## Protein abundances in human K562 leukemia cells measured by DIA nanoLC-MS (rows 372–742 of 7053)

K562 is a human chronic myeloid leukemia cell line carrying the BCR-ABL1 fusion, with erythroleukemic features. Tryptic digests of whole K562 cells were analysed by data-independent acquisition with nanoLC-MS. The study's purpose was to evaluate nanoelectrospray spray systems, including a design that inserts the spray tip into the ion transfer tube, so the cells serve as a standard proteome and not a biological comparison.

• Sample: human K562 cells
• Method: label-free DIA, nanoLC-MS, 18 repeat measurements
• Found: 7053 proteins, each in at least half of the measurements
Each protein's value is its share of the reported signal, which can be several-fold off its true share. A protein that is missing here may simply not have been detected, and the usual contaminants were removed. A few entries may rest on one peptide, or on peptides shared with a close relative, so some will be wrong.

| gene | description | amount (%) | seen in |
| --- | --- | --- | --- |
| PARP1 | Poly [ADP-ribose] polymerase 1 | 0.044 | 18/18 |
| OLA1 | Obg-like ATPase 1 | 0.044 | 18/18 |
| PPP2CB | Serine/threonine-protein phosphatase 2A catalytic subunit beta isoform | 0.044 | 18/18 |
| GANAB | Neutral alpha-glucosidase AB | 0.044 | 18/18 |
| PSMC5 | 26S proteasome regulatory subunit 8 | 0.044 | 18/18 |
| OAT | Ornithine aminotransferase, mitochondrial | 0.044 | 18/18 |
| RBBP7 | Histone-binding protein RBBP7 | 0.043 | 18/18 |
| ESD | S-formylglutathione hydrolase | 0.043 | 18/18 |
| HSPB1 | Heat shock protein beta-1 | 0.043 | 18/18 |
| MAP4 | Microtubule-associated protein 4 | 0.043 | 18/18 |
| HSP90AB4P | Putative heat shock protein HSP 90-beta 4 | 0.043 | 18/18 |
| VDAC1 | Non-selective voltage-gated ion channel VDAC1 | 0.043 | 18/18 |
| RHOA | Transforming protein RhoA | 0.043 | 18/18 |
| TARDBP | TAR DNA-binding protein 43 | 0.043 | 18/18 |
| SNRPF | Small nuclear ribonucleoprotein F | 0.043 | 18/18 |
| PAGE5 | P antigen family member 5 | 0.043 | 18/18 |
| COX5A | Cytochrome c oxidase subunit 5A, mitochondrial | 0.043 | 18/18 |
| EIF3B | Eukaryotic translation initiation factor 3 subunit B | 0.043 | 18/18 |
| PSMB1 | Proteasome subunit beta type-1 | 0.043 | 18/18 |
| P4HB | Protein disulfide-isomerase | 0.043 | 18/18 |
| ANP32A | Acidic leucine-rich nuclear phosphoprotein 32 family member A | 0.043 | 18/18 |
| RPL14 | Large ribosomal subunit protein eL14 | 0.043 | 18/18 |
| SNU13 | NHP2-like protein 1 | 0.043 | 18/18 |
| MCM3 | DNA replication licensing factor MCM3 | 0.042 | 18/18 |
| SHMT2 | Serine hydroxymethyltransferase, mitochondrial | 0.042 | 18/18 |
| KPNA2 | Importin subunit alpha-1 | 0.042 | 18/18 |
| ZNF207 | BUB3-interacting and GLEBS motif-containing protein ZNF207 | 0.042 | 18/18 |
| VPS26A | Vacuolar protein sorting-associated protein 26A | 0.042 | 18/18 |
| ETFB | Electron transfer flavoprotein subunit beta | 0.041 | 18/18 |
| PRKDC | DNA-dependent protein kinase catalytic subunit | 0.041 | 18/18 |
| LGALS1 | Galectin-1 | 0.041 | 18/18 |
| NEDD8 | Ubiquitin-like protein NEDD8 | 0.041 | 18/18 |
| EIF5B | Eukaryotic translation initiation factor 5B | 0.041 | 18/18 |
| DPY30 | Protein dpy-30 homolog | 0.041 | 18/18 |
| PABPC4 | Polyadenylate-binding protein 4 | 0.041 | 18/18 |
| PDCD5 | Programmed cell death protein 5 | 0.041 | 18/18 |
| GLRX3 | Glutaredoxin-3 | 0.041 | 18/18 |
| WDR77 | Methylosome protein WDR77 | 0.04 | 18/18 |
| SRSF6 | Serine/arginine-rich splicing factor 6 | 0.04 | 18/18 |
| VARS1 | Valine--tRNA ligase | 0.04 | 18/18 |
| PPP1CA | Serine/threonine-protein phosphatase PP1-alpha catalytic subunit | 0.04 | 18/18 |
| GSR | Glutathione reductase, mitochondrial | 0.04 | 18/18 |
| PSMC4 | 26S proteasome regulatory subunit 6B | 0.04 | 18/18 |
| MCM2 | DNA replication licensing factor MCM2 | 0.04 | 18/18 |
| BSG | Basigin | 0.04 | 18/18 |
| VCL | Vinculin | 0.04 | 18/18 |
| UAP1 | UDP-N-acetylhexosamine pyrophosphorylase | 0.04 | 18/18 |
| CALR | Calreticulin | 0.04 | 18/18 |
| SF1 | Splicing factor 1 | 0.04 | 18/18 |
| VPS18 | Vacuolar protein sorting-associated protein 18 homolog | 0.04 | 18/18 |
| COX5B | Cytochrome c oxidase subunit 5B, mitochondrial | 0.04 | 18/18 |
| WDR1 | WD repeat-containing protein 1 | 0.04 | 18/18 |
| SSBP1 | Single-stranded DNA-binding protein, mitochondrial | 0.04 | 18/18 |
| TARS1 | Threonine--tRNA ligase 1, cytoplasmic | 0.04 | 18/18 |
| FKBP1A | Peptidyl-prolyl cis-trans isomerase FKBP1A | 0.04 | 18/18 |
| G3BP1 | Ras GTPase-activating protein-binding protein 1 | 0.039 | 18/18 |
| PSMB2 | Proteasome subunit beta type-2 | 0.039 | 18/18 |
| TPT1 | Translationally-controlled tumor protein | 0.039 | 18/18 |
| CAPZB | F-actin-capping protein subunit beta | 0.039 | 18/18 |
| EPRS1 | Bifunctional glutamate/proline--tRNA ligase | 0.039 | 18/18 |
| ACADM | Medium-chain specific acyl-CoA dehydrogenase, mitochondrial | 0.039 | 18/18 |
| PEBP1 | Phosphatidylethanolamine-binding protein 1 | 0.039 | 18/18 |
| RTN4 | Reticulon-4 | 0.039 | 18/18 |
| CSTB | Cystatin-B | 0.039 | 18/18 |
| BABAM1 | BRISC and BRCA1-A complex member 1 | 0.039 | 18/18 |
| UBA1 | Ubiquitin-like modifier-activating enzyme 1 | 0.038 | 18/18 |
| PPP1CB | Serine/threonine-protein phosphatase PP1-beta catalytic subunit | 0.038 | 18/18 |
| SF3B1 | Splicing factor 3B subunit 1 | 0.038 | 18/18 |
| RARS1 | Arginine--tRNA ligase, cytoplasmic | 0.038 | 18/18 |
| ATP5PO | ATP synthase peripheral stalk subunit OSCP, mitochondrial | 0.038 | 18/18 |
| PSME3 | Proteasome activator complex subunit 3 | 0.038 | 18/18 |
| XPO1 | Exportin-1 | 0.038 | 18/18 |
| TXNL1 | Thioredoxin-like protein 1 | 0.038 | 18/18 |
| MCM6 | DNA replication licensing factor MCM6 | 0.038 | 18/18 |
| FKBP2 | Peptidyl-prolyl cis-trans isomerase FKBP2 | 0.038 | 18/18 |
| BUB3 | Mitotic checkpoint protein BUB3 | 0.038 | 18/18 |
| ACOT7 | Cytosolic acyl coenzyme A thioester hydrolase | 0.038 | 18/18 |
| RAD23B | UV excision repair protein RAD23 homolog B | 0.037 | 18/18 |
| ATP1A1 | Sodium/potassium-transporting ATPase subunit alpha-1 | 0.037 | 18/18 |
| HMBS | Porphobilinogen deaminase | 0.037 | 18/18 |
| TK1 | Thymidine kinase, cytosolic | 0.037 | 18/18 |
| EIF4G1 | Eukaryotic translation initiation factor 4 gamma 1 | 0.037 | 18/18 |
| CDK2 | Cyclin-dependent kinase 2 | 0.037 | 18/18 |
| SBDS | Ribosome maturation protein SBDS | 0.037 | 18/18 |
| SNRPA1 | U2 small nuclear ribonucleoprotein A' | 0.037 | 18/18 |
| HPRT1 | Hypoxanthine-guanine phosphoribosyltransferase | 0.037 | 18/18 |
| EIF3D | Eukaryotic translation initiation factor 3 subunit D | 0.037 | 18/18 |
| MARS1 | Methionine--tRNA ligase, cytoplasmic | 0.037 | 18/18 |
| PBK | Lymphokine-activated killer T-cell-originated protein kinase | 0.037 | 18/18 |
| CIRBP | Cold-inducible RNA-binding protein | 0.037 | 18/18 |
| NARS1 | Asparagine--tRNA ligase, cytoplasmic | 0.037 | 18/18 |
| HDGF | Hepatoma-derived growth factor | 0.037 | 18/18 |
| ENSA | Alpha-endosulfine | 0.037 | 18/18 |
| ALYREF | THO complex subunit 4 | 0.037 | 18/18 |
| PRMT5 | Protein arginine N-methyltransferase 5 | 0.037 | 18/18 |
| FKBP4 | Peptidyl-prolyl cis-trans isomerase FKBP4 | 0.037 | 18/18 |
| MCM5 | DNA replication licensing factor MCM5 | 0.037 | 18/18 |
| EZR | Ezrin | 0.037 | 18/18 |
| ATP5F1D | ATP synthase F(1) complex subunit delta, mitochondrial | 0.036 | 18/18 |
| ANP32E | Acidic leucine-rich nuclear phosphoprotein 32 family member E | 0.036 | 18/18 |
| VASP | Vasodilator-stimulated phosphoprotein | 0.036 | 18/18 |
| SNRPC | U1 small nuclear ribonucleoprotein C | 0.036 | 18/18 |
| PSMD11 | 26S proteasome non-ATPase regulatory subunit 11 | 0.036 | 18/18 |
| DDB1 | DNA damage-binding protein 1 | 0.036 | 18/18 |
| CALU | Calumenin | 0.036 | 18/18 |
| PCBP3 | Poly(rC)-binding protein 3 | 0.036 | 18/18 |
| EDF1 | Endothelial differentiation-related factor 1 | 0.036 | 18/18 |
| VDAC3 | Non-selective voltage-gated ion channel VDAC3 | 0.036 | 18/18 |
| PSMB6 | Proteasome subunit beta type-6 | 0.036 | 18/18 |
| HADHB | Trifunctional enzyme subunit beta, mitochondrial | 0.036 | 18/18 |
| TUBB6 | Tubulin beta-6 chain | 0.035 | 18/18 |
| GRB2 | Growth factor receptor-bound protein 2 | 0.035 | 18/18 |
| EIF3H | Eukaryotic translation initiation factor 3 subunit H | 0.035 | 18/18 |
| PSMB7 | Proteasome subunit beta type-7 | 0.035 | 18/18 |
| ATP5PB | ATP synthase peripheral stalk subunit b, mitochondrial | 0.035 | 18/18 |
| SNRPA | U1 small nuclear ribonucleoprotein A | 0.035 | 18/18 |
| PNP | Purine nucleoside phosphorylase | 0.035 | 18/18 |
| ATP5ME | ATP synthase F(0) complex subunit e, mitochondrial | 0.035 | 18/18 |
| UCHL5 | Ubiquitin carboxyl-terminal hydrolase isozyme L5 | 0.034 | 18/18 |
| UQCRFS1 | Cytochrome b-c1 complex subunit Rieske, mitochondrial | 0.034 | 18/18 |
| MAPRE1 | Microtubule-associated protein RP/EB family member 1 | 0.034 | 18/18 |
| AARS1 | Alanine--tRNA ligase, cytoplasmic | 0.034 | 18/18 |
| PSMD1 | 26S proteasome non-ATPase regulatory subunit 1 | 0.034 | 18/18 |
| PRKCSH | Glucosidase 2 subunit beta | 0.034 | 18/18 |
| UROD | Uroporphyrinogen decarboxylase | 0.034 | 18/18 |
| RBM14 | RNA-binding protein 14 | 0.034 | 18/18 |
| CDK1 | Cyclin-dependent kinase 1 | 0.034 | 18/18 |
| UBAP2L | Ubiquitin-associated protein 2-like | 0.033 | 18/18 |
| BZW2 | eIF5-mimic protein 1 | 0.033 | 18/18 |
| FERMT3 | Fermitin family homolog 3 | 0.033 | 18/18 |
| EIF4B | Eukaryotic translation initiation factor 4B | 0.033 | 18/18 |
| EIF3A | Eukaryotic translation initiation factor 3 subunit A | 0.033 | 18/18 |
| NT5C3A | Cytosolic 5'-nucleotidase 3A | 0.033 | 18/18 |
| EIF3G | Eukaryotic translation initiation factor 3 subunit G | 0.033 | 18/18 |
| CHORDC1 | Cysteine and histidine-rich domain-containing protein 1 | 0.033 | 18/18 |
| HEMGN | Hemogen | 0.033 | 18/18 |
| EIF4A3 | Eukaryotic initiation factor 4A-III | 0.033 | 18/18 |
| AIMP1 | Aminoacyl tRNA synthase complex-interacting multifunctional protein 1 | 0.033 | 18/18 |
| PDCD6IP | Programmed cell death 6-interacting protein | 0.033 | 18/18 |
| PSMD7 | 26S proteasome non-ATPase regulatory subunit 7 | 0.033 | 18/18 |
| FDPS | Farnesyl pyrophosphate synthase | 0.033 | 18/18 |
| HSPH1 | Heat shock protein 105 kDa | 0.033 | 18/18 |
| DARS1 | Aspartate--tRNA ligase, cytoplasmic | 0.033 | 18/18 |
| MYL4 | Myosin light chain 4 | 0.033 | 18/18 |
| DNAJA1 | DnaJ homolog subfamily A member 1 | 0.033 | 18/18 |
| SCLY | Selenocysteine lyase | 0.032 | 18/18 |
| COX6B1 | Cytochrome c oxidase subunit 6B1 | 0.032 | 18/18 |
| EIF2S2 | Eukaryotic translation initiation factor 2 subunit 2 | 0.032 | 18/18 |
| AP2B1 | AP-2 complex subunit beta | 0.032 | 18/18 |
| MARCKSL1 | MARCKS-related protein | 0.032 | 18/18 |
| BLMH | Bleomycin hydrolase | 0.032 | 18/18 |
| LAP3 | Cytosol aminopeptidase | 0.032 | 18/18 |
| RAB10 | Ras-related protein Rab-10 | 0.032 | 18/18 |
| YBX1 | Y-box-binding protein 1 | 0.032 | 18/18 |
| HNRNPH3 | Heterogeneous nuclear ribonucleoprotein H3 | 0.031 | 18/18 |
| PRMT1 | Protein arginine N-methyltransferase 1 | 0.031 | 18/18 |
| SSRP1 | FACT complex subunit SSRP1 | 0.031 | 18/18 |
| DDX1 | ATP-dependent RNA helicase DDX1 | 0.031 | 18/18 |
| RPL31 | Large ribosomal subunit protein eL31 | 0.031 | 18/18 |
| NAMPT | Nicotinamide phosphoribosyltransferase | 0.031 | 18/18 |
| SNRPE | Small nuclear ribonucleoprotein E | 0.031 | 18/18 |
| CSE1L | Exportin-2 | 0.031 | 18/18 |
| ACLY | ATP-citrate synthase | 0.031 | 18/18 |
| CTTN | Src substrate cortactin | 0.031 | 18/18 |
| EWSR1 | RNA-binding protein EWS | 0.03 | 18/18 |
| RPA2 | Replication protein A 32 kDa subunit | 0.03 | 18/18 |
| PSMC1 | 26S proteasome regulatory subunit 4 | 0.03 | 18/18 |
| ACAT1 | Acetyl-CoA acetyltransferase, mitochondrial | 0.03 | 18/18 |
| SF3B3 | Splicing factor 3B subunit 3 | 0.03 | 18/18 |
| TYMS | Thymidylate synthase | 0.03 | 18/18 |
| RRM2 | Ribonucleoside-diphosphate reductase subunit M2 | 0.03 | 18/18 |
| CAPN1 | Calpain-1 catalytic subunit | 0.03 | 18/18 |
| IPO7 | Importin-7 | 0.03 | 18/18 |
| UBAC1 | Ubiquitin-associated domain-containing protein 1 | 0.03 | 18/18 |
| APEX1 | DNA repair nuclease/redox regulator APEX1 | 0.03 | 18/18 |
| DHX15 | ATP-dependent RNA helicase DHX15 | 0.03 | 18/18 |
| KDM3A | Lysine-specific demethylase 3A | 0.03 | 18/18 |
| SRSF10 | Serine/arginine-rich splicing factor 10 | 0.03 | 18/18 |
| NAA15 | N-alpha-acetyltransferase 15, NatA auxiliary subunit | 0.03 | 18/18 |
| DIAPH1 | Protein diaphanous homolog 1 | 0.03 | 18/18 |
| TLN1 | Talin-1 | 0.03 | 18/18 |
| RPS20 | Small ribosomal subunit protein uS10 | 0.03 | 18/18 |
| SRP14 | Signal recognition particle 14 kDa protein | 0.03 | 18/18 |
| SF3A1 | Splicing factor 3A subunit 1 | 0.03 | 18/18 |
| LSM4 | U6 snRNA-associated Sm-like protein LSm4 | 0.03 | 18/18 |
| COPB2 | Coatomer subunit beta' | 0.03 | 18/18 |
| QARS1 | Glutamine--tRNA ligase | 0.029 | 18/18 |
| EIF3E | Eukaryotic translation initiation factor 3 subunit E | 0.029 | 18/18 |
| NAT10 | RNA cytidine acetyltransferase | 0.029 | 18/18 |
| VBP1 | Prefoldin subunit 3 | 0.029 | 18/18 |
| PAK2 | Serine/threonine-protein kinase PAK 2 | 0.029 | 18/18 |
| ATP5PF | ATP synthase peripheral stalk subunit F6, mitochondrial | 0.029 | 18/18 |
| NPEPPS | Puromycin-sensitive aminopeptidase | 0.029 | 18/18 |
| PPIF | Peptidyl-prolyl cis-trans isomerase F, mitochondrial | 0.029 | 18/18 |
| ATP6V1A | V-type proton ATPase catalytic subunit A | 0.029 | 18/18 |
| ATAD3B | ATPase family AAA domain-containing protein 3B | 0.029 | 18/18 |
| SRSF9 | Serine/arginine-rich splicing factor 9 | 0.029 | 18/18 |
| GSPT1 | Eukaryotic peptide chain release factor GTP-binding subunit ERF3A | 0.029 | 18/18 |
| CAT | Catalase | 0.029 | 18/18 |
| RBM3 | RNA-binding protein 3 | 0.029 | 18/18 |
| CORO1C | Coronin-1C | 0.029 | 18/18 |
| KPNA4 | Importin subunit alpha-3 | 0.029 | 18/18 |
| HADHA | Trifunctional enzyme subunit alpha, mitochondrial | 0.029 | 18/18 |
| AP2A1 | AP-2 complex subunit alpha-1 | 0.029 | 18/18 |
| PHGDH | D-3-phosphoglycerate dehydrogenase | 0.029 | 18/18 |
| PRPF8 | Pre-mRNA-processing-splicing factor 8 | 0.029 | 18/18 |
| API5 | Apoptosis inhibitor 5 | 0.029 | 18/18 |
| SLIRP | SRA stem-loop-interacting RNA-binding protein, mitochondrial | 0.029 | 18/18 |
| EIF1B | Eukaryotic translation initiation factor 1b | 0.029 | 18/18 |
| CAND1 | Cullin-associated NEDD8-dissociated protein 1 | 0.028 | 18/18 |
| IPO4 | Importin-4 | 0.028 | 18/18 |
| DNPH1 | 5-hydroxymethyl-dUMP N-hydrolase | 0.028 | 18/18 |
| ECI1 | Enoyl-CoA delta isomerase 1, mitochondrial | 0.028 | 18/18 |
| BAG2 | BAG family molecular chaperone regulator 2 | 0.028 | 18/18 |
| SRSF2 | Serine/arginine-rich splicing factor 2 | 0.028 | 18/18 |
| EIF5 | Eukaryotic translation initiation factor 5 | 0.028 | 18/18 |
| BTK | Tyrosine-protein kinase BTK | 0.028 | 18/18 |
| SDHB | Succinate dehydrogenase [ubiquinone] iron-sulfur subunit, mitochondrial | 0.028 | 18/18 |
| H4C1 | Histone H4 | 0.028 | 18/18 |
| RPL28 | Large ribosomal subunit protein eL28 | 0.028 | 18/18 |
| XPO5 | Exportin-5 | 0.028 | 18/18 |
| CAPNS1 | Calpain small subunit 1 | 0.028 | 18/18 |
| NAPA | Alpha-soluble NSF attachment protein | 0.028 | 18/18 |
| UPF1 | Regulator of nonsense transcripts 1 | 0.028 | 18/18 |
| EIF3L | Eukaryotic translation initiation factor 3 subunit L | 0.028 | 18/18 |
| CPSF6 | Cleavage and polyadenylation specificity factor subunit 6 | 0.028 | 18/18 |
| CTPS1 | CTP synthase 1 | 0.028 | 18/18 |
| EIF3K | Eukaryotic translation initiation factor 3 subunit K | 0.028 | 18/18 |
| PRPS2 | Ribose-phosphate pyrophosphokinase 2 | 0.028 | 18/18 |
| THRAP3 | Thyroid hormone receptor-associated protein 3 | 0.028 | 18/18 |
| DBN1 | Drebrin | 0.027 | 18/18 |
| USP10 | Ubiquitin carboxyl-terminal hydrolase 10 | 0.027 | 18/18 |
| PAFAH1B3 | Platelet-activating factor acetylhydrolase IB subunit alpha1 | 0.027 | 18/18 |
| LSM8 | U6 snRNA-associated Sm-like protein LSm8 | 0.027 | 18/18 |
| LARS1 | Leucine--tRNA ligase, cytoplasmic | 0.027 | 18/18 |
| COPE | Coatomer subunit epsilon | 0.027 | 18/18 |
| NOC2L | Nucleolar complex protein 2 homolog | 0.027 | 18/18 |
| ATP5PD | ATP synthase peripheral stalk subunit d, mitochondrial | 0.027 | 18/18 |
| PSAT1 | Phosphoserine aminotransferase | 0.027 | 18/18 |
| EIF6 | Eukaryotic translation initiation factor 6 | 0.027 | 18/18 |
| ABCE1 | ATP-binding cassette sub-family E member 1 | 0.027 | 18/18 |
| COPB1 | Coatomer subunit beta | 0.027 | 18/18 |
| PKLR | Pyruvate kinase PKLR | 0.027 | 18/18 |
| NOLC1 | Nucleolar and coiled-body phosphoprotein 1 | 0.027 | 18/18 |
| PGAM1 | Phosphoglycerate mutase 1 | 0.027 | 18/18 |
| EPB41 | Protein 4.1 | 0.027 | 18/18 |
| CUTA | Protein CutA | 0.027 | 18/18 |
| EIF3C | Eukaryotic translation initiation factor 3 subunit C | 0.027 | 18/18 |
| SLC25A6 | ADP/ATP translocase 3 | 0.027 | 18/18 |
| CMBL | Carboxymethylenebutenolidase homolog | 0.027 | 18/18 |
| MYL12B/MYL12A | Myosin regulatory light chain 12B | 0.026 | 18/18 |
| PPP1R12A | Protein phosphatase 1 regulatory subunit 12A | 0.026 | 18/18 |
| AFG2A | ATPase family gene 2 protein homolog A | 0.026 | 18/18 |
| SPAG9 | C-Jun-amino-terminal kinase-interacting protein 4 | 0.026 | 18/18 |
| GNB2 | Guanine nucleotide-binding protein G(I)/G(S)/G(T) subunit beta-2 | 0.026 | 18/18 |
| CHCHD2 | Coiled-coil-helix-coiled-coil-helix domain-containing protein 2 | 0.026 | 18/18 |
| SF3A2 | Splicing factor 3A subunit 2 | 0.026 | 18/18 |
| SNRNP200 | U5 small nuclear ribonucleoprotein 200 kDa helicase | 0.026 | 18/18 |
| HMGN1 | Non-histone chromosomal protein HMG-14 | 0.026 | 18/18 |
| TOMM22 | Mitochondrial import receptor subunit TOM22 homolog | 0.026 | 18/18 |
| ABL1 | Tyrosine-protein kinase ABL1 | 0.026 | 18/18 |
| RPL35 | Large ribosomal subunit protein uL29 | 0.026 | 18/18 |
| HNRNPA0 | Heterogeneous nuclear ribonucleoprotein A0 | 0.026 | 18/18 |
| OCIAD1 | OCIA domain-containing protein 1 | 0.026 | 18/18 |
| BCLAF1 | Bcl-2-associated transcription factor 1 | 0.026 | 18/18 |
| NUP214 | Nuclear pore complex protein Nup214 | 0.026 | 18/18 |
| ADSS2 | Adenylosuccinate synthetase isozyme 2 | 0.026 | 18/18 |
| FLNB | Filamin-B | 0.026 | 18/18 |
| KIF2C | Kinesin-like protein KIF2C | 0.026 | 18/18 |
| RPL24 | Large ribosomal subunit protein eL24 | 0.026 | 18/18 |
| RCC1 | Regulator of chromosome condensation | 0.026 | 18/18 |
| SEC13 | Protein SEC13 homolog | 0.026 | 18/18 |
| COPA | Coatomer subunit alpha | 0.025 | 18/18 |
| ISYNA1 | Inositol-3-phosphate synthase 1 | 0.025 | 18/18 |
| STAT5A | Signal transducer and activator of transcription 5A | 0.025 | 18/18 |
| PFDN1 | Prefoldin subunit 1 | 0.025 | 18/18 |
| MSH6 | DNA mismatch repair protein Msh6 | 0.025 | 18/18 |
| EIF1AX | Eukaryotic translation initiation factor 1A, X-chromosomal | 0.025 | 18/18 |
| PPID | Peptidyl-prolyl cis-trans isomerase D | 0.025 | 18/18 |
| PFKM | ATP-dependent 6-phosphofructokinase, muscle type | 0.025 | 18/18 |
| CSNK2B | Casein kinase II subunit beta | 0.025 | 18/18 |
| GCN1 | Stalled ribosome sensor GCN1 | 0.025 | 18/18 |
| FXR1 | RNA-binding protein FXR1 | 0.025 | 18/18 |
| PLIN3 | Perilipin-3 | 0.025 | 18/18 |
| RTCB | RNA-splicing ligase RtcB homolog | 0.025 | 18/18 |
| GAR1 | H/ACA ribonucleoprotein complex subunit 1 | 0.025 | 18/18 |
| HCFC1 | Host cell factor 1 | 0.025 | 18/18 |
| STRAP | Serine-threonine kinase receptor-associated protein | 0.025 | 18/18 |
| SAR1A | Small COPII coat GTPase SAR1A | 0.025 | 18/18 |
| LMNB2 | Lamin-B2 | 0.025 | 18/18 |
| HNRNPUL2 | Heterogeneous nuclear ribonucleoprotein U-like protein 2 | 0.025 | 18/18 |
| ACTL6A | Actin-like protein 6A | 0.024 | 18/18 |
| RAP1B | Ras-related protein Rap-1b | 0.024 | 18/18 |
| FKBP3 | Peptidyl-prolyl cis-trans isomerase FKBP3 | 0.024 | 18/18 |
| MYL6 | Myosin light polypeptide 6 | 0.024 | 18/18 |
| TIMM50 | Mitochondrial import inner membrane translocase subunit TIM50 | 0.024 | 18/18 |
| ABCF1 | ATP-binding cassette sub-family F member 1 | 0.024 | 18/18 |
| LARP1 | La-related protein 1 | 0.024 | 18/18 |
| PSMG1 | Proteasome assembly chaperone 1 | 0.024 | 18/18 |
| NUP98 | Nuclear pore complex protein Nup98-Nup96 | 0.024 | 18/18 |
| CLTA | Clathrin light chain A | 0.024 | 18/18 |
| GOT2 | Aspartate aminotransferase, mitochondrial | 0.024 | 18/18 |
| NUDT5 | ADP-sugar pyrophosphatase | 0.024 | 18/18 |
| GOT1 | Aspartate aminotransferase, cytoplasmic | 0.024 | 18/18 |
| DDX42 | ATP-dependent RNA helicase DDX42 | 0.024 | 18/18 |
| PSMD13 | 26S proteasome non-ATPase regulatory subunit 13 | 0.024 | 18/18 |
| ARPC4 | Actin-related protein 2/3 complex subunit 4 | 0.024 | 18/18 |
| AIMP2 | Aminoacyl tRNA synthase complex-interacting multifunctional protein 2 | 0.024 | 18/18 |
| RALYL | RNA-binding Raly-like protein | 0.024 | 13/18 |
| TLK1 | Serine/threonine-protein kinase tousled-like 1 | 0.024 | 18/18 |
| JPT1 | Jupiter microtubule associated homolog 1 | 0.024 | 18/18 |
| CDC42 | Cell division control protein 42 homolog | 0.024 | 18/18 |
| CAD | Multifunctional protein CAD | 0.024 | 18/18 |
| NOB1 | RNA-binding protein NOB1 | 0.024 | 18/18 |
| LRRC47 | Leucine-rich repeat-containing protein 47 | 0.024 | 18/18 |
| FARSB | Phenylalanine--tRNA ligase beta subunit | 0.024 | 18/18 |
| LSM12 | Protein LSM12 | 0.024 | 18/18 |
| U2SURP | U2 snRNP-associated SURP motif-containing protein | 0.024 | 18/18 |
| ABCF2 | ATP-binding cassette sub-family F member 2 | 0.024 | 18/18 |
| CIAPIN1 | Anamorsin | 0.024 | 18/18 |
| KRT19 | Keratin, type I cytoskeletal 19 | 0.023 | 18/18 |
| PUF60 | Poly(U)-binding-splicing factor PUF60 | 0.023 | 18/18 |
| MRTO4 | mRNA turnover protein 4 homolog | 0.023 | 18/18 |
| FKBP5 | Peptidyl-prolyl cis-trans isomerase FKBP5 | 0.023 | 18/18 |
| UBE2D3/UBE2D2 | Ubiquitin-conjugating enzyme E2 D3 | 0.023 | 18/18 |
| DSTN | Destrin | 0.023 | 18/18 |
| SARNP | SAP domain-containing ribonucleoprotein | 0.023 | 18/18 |
| EIF3M | Eukaryotic translation initiation factor 3 subunit M | 0.023 | 18/18 |
| TPD52L2 | Tumor protein D54 | 0.023 | 18/18 |
| CSDE1 | Cold shock domain-containing protein E1 | 0.023 | 18/18 |
| ANXA7 | Annexin A7 | 0.023 | 18/18 |
| SNRNP40 | U5 small nuclear ribonucleoprotein 40 kDa protein | 0.023 | 18/18 |
| MTHFD1 | C-1-tetrahydrofolate synthase, cytoplasmic | 0.023 | 18/18 |
| HDAC2 | Histone deacetylase 2 | 0.023 | 18/18 |
| SGTA | Small glutamine-rich tetratricopeptide repeat-containing protein alpha | 0.023 | 18/18 |
| ANXA5 | Annexin A5 | 0.023 | 18/18 |
| EIF3I | Eukaryotic translation initiation factor 3 subunit I | 0.023 | 18/18 |
| RSL1D1 | Ribosomal L1 domain-containing protein 1 | 0.023 | 18/18 |
| GTSF1 | Gametocyte-specific factor 1 | 0.023 | 18/18 |
| PPM1F | Protein phosphatase 1F | 0.023 | 18/18 |
| TCEA1 | Transcription elongation factor A protein 1 | 0.023 | 18/18 |
| PPIL1 | Peptidyl-prolyl cis-trans isomerase-like 1 | 0.023 | 18/18 |
| LIN7C | Protein lin-7 homolog C | 0.023 | 18/18 |
| U2AF1 | Splicing factor U2AF 35 kDa subunit | 0.023 | 18/18 |
| NAA10 | N-alpha-acetyltransferase 10 | 0.023 | 18/18 |
| HADH | Hydroxyacyl-coenzyme A dehydrogenase, mitochondrial | 0.023 | 18/18 |
| ELOB | Elongin-B | 0.023 | 18/18 |
| DDX39A | ATP-dependent RNA helicase DDX39A | 0.023 | 18/18 |
| DNAJC9 | DnaJ homolog subfamily C member 9 | 0.023 | 18/18 |
| ELOC | Elongin-C | 0.023 | 18/18 |
| ZRANB2 | Zinc finger Ran-binding domain-containing protein 2 | 0.023 | 18/18 |
| PSMA2 | Proteasome subunit alpha type-2 | 0.023 | 18/18 |
| CNDP2 | Cytosolic non-specific dipeptidase | 0.023 | 18/18 |
| UQCRC1 | Cytochrome b-c1 complex subunit 1, mitochondrial | 0.023 | 18/18 |
| TRIP6 | Thyroid receptor-interacting protein 6 | 0.023 | 18/18 |
| MTPN | Myotrophin | 0.023 | 18/18 |
| NSUN2 | RNA cytosine C(5)-methyltransferase NSUN2 | 0.023 | 18/18 |
| TGM2 | Protein-glutamine gamma-glutamyltransferase 2 | 0.023 | 18/18 |
| CAB39 | Calcium-binding protein 39 | 0.023 | 18/18 |
| RRS1 | Ribosome biogenesis regulatory protein homolog | 0.022 | 18/18 |
| AP2M1 | AP-2 complex subunit mu | 0.022 | 18/18 |
| FAH | Fumarylacetoacetase | 0.022 | 18/18 |
| SLC3A2 | Amino acid transporter heavy chain SLC3A2 | 0.022 | 18/18 |
| SFXN1 | Sideroflexin-1 | 0.022 | 18/18 |
| HYPK | Huntingtin-interacting protein K | 0.022 | 18/18 |
| MACROH2A1 | Core histone macro-H2A.1 | 0.022 | 18/18 |
| CCAR2 | Cell cycle and apoptosis regulator protein 2 | 0.022 | 18/18 |
| USP5 | Ubiquitin carboxyl-terminal hydrolase 5 | 0.022 | 18/18 |
| MCTS1 | Malignant T-cell-amplified sequence 1 | 0.022 | 18/18 |
| UQCRC2 | Cytochrome b-c1 complex subunit 2, mitochondrial | 0.022 | 18/18 |
| RNPEP | Aminopeptidase B | 0.022 | 18/18 |